Title: aspr, Asperous, isoform A, Drosophila melanogaster [Q9W5X1]

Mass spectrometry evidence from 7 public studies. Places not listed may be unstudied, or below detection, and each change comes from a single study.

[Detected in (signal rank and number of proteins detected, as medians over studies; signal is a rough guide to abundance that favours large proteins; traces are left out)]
whole body	no. 500 of 4300 (2 studies, 340 to 670)
female reproductive tract	no. 370 of 1700 (1 study)
head	no. 950 of 5100 (2 studies, 710 to 1200)
larva	no. 1500 of 5100 (2 studies, 1300 to 1700)
prepupa	no. 3700 of 6900 (1 study)

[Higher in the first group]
POLγ exonuclease-deficient mtDNA mutator vs tamas wild-type control — whole third instar Drosophila melanogaster larvae — 2.6-fold (n=4)

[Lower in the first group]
salm knockdown vs wild type — indirect flight muscles of adult Drosophila melanogaster — 2.3-fold (n=2)
heterozygous atg2 mutation vs mtDNA mutator alone — whole third instar Drosophila melanogaster larvae — 1.7-fold (n=4)

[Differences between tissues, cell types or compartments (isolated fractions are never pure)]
jump muscle vs flight muscle — Drosophila melanogaster — 3-fold higher (n=2)